Glycine max GLYMA_03G246300 – Ribose-5-phosphate isomerase [A0A0R0KPC8]

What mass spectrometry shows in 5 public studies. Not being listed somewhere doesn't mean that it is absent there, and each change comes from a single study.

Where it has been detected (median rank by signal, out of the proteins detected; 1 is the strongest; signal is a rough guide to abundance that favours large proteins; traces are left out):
- leaf (Glycine max with Tetranychus urticae)	#92 of 840 (1 study)
- leaf	#140 of 1800 (3 studies, 100 to 270)
- root	#1100 of 5500 (1 study)
- radicle	#1100 of 3100 (1 study)